# Plasmodium falciparum ICP Falstatin

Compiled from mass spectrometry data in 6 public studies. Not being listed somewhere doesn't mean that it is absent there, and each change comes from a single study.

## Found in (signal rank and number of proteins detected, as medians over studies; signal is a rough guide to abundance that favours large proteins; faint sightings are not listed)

stage V gametocytes | no. 230 of 2300 (1 study)
asexual blood stage (Plasmodium falciparum with Homo sapiens) | no. 660 of 5900 (1 study)
ookinetes | no. 510 of 1400 (1 study)
gametocytes | no. 810 of 3300 (2 studies, 750 to 880)
cultured cells | no. 1400 of 3800 (2 studies, 1300 to 1400)

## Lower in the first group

GD1 knockout vs wild type, day 3 [Plasmodium falciparum gametocytes in cultured human red blood cells]: 1.6x (n=5)
GD1 knockout vs wild type, day 5 [Plasmodium falciparum gametocytes in cultured human red blood cells]: 2x (n=5)